Q9ST58 (Serpin-Z1C) in Triticum aestivum

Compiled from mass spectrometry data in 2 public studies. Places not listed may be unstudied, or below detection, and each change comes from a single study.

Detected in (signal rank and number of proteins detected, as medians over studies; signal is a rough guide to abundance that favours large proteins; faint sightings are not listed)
• sourdough (microbial community with Triticum aestivum)	#57 of 2500 (1 study)
• wheat flour	#60 of 1900 (1 study)
• sourdough bread (microbial community with Triticum aestivum)	#61 of 1800 (1 study)
• yeast bread (Triticum aestivum with Saccharomyces cerevisiae)	#73 of 1400 (1 study)
• starchy endosperm	#64 of 830 (1 study)
• sub-aleurone	#70 of 710 (1 study)
• aleurone	#97 of 810 (1 study)
• endosperm transfer cells	#560 of 900 (1 study)